Uncharacterized protein (PF3D7_1241200) in Plasmodium falciparum

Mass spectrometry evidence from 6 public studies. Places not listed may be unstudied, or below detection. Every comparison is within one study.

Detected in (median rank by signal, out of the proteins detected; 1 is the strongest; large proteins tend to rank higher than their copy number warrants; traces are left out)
  gametocytes	rank 720 of 4300 (1 study)
  cultured cells	rank 1500 of 3800 (2 studies, 1200 to 1800)
  cultured cells (Plasmodium falciparum with Homo sapiens)	rank 1400 of 2500 (1 study)
  asexual blood stage (Plasmodium falciparum with Homo sapiens)	rank 2600 of 5900 (1 study)

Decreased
  Plasmodium falciparum IGP2 gametocytes in cultured human red blood cells | DPL deletion vs wild type, day 6 | 1.6-fold (n=4)
  Plasmodium falciparum IGP2 gametocytes in cultured human red blood cells | DPL deletion vs wild type, day 9 | 2.5-fold (n=4)
  Plasmodium falciparum IGP2 gametocytes in cultured human red blood cells | DPL deletion vs wild type, day 12 | 3.4-fold (n=4)

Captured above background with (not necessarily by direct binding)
  streptavidin pull-downs from Plasmodium falciparum 3D7 blood-stage parasites expressing 2xFKBP-PfVAP and FRB-miniTurbo | rapalog-induced miniTurbo recruitment to PfVAP vs no rapalog | 2.3-fold (n=3)
  streptavidin pull-downs from schizont-stage Plasmodium falciparum NF54 parasites cultured in human erythrocytes | PfSAMS-GFP-BirA pull-down vs wild-type NF54 control pull-down | quantified only in PfSAMS BioID (n=3)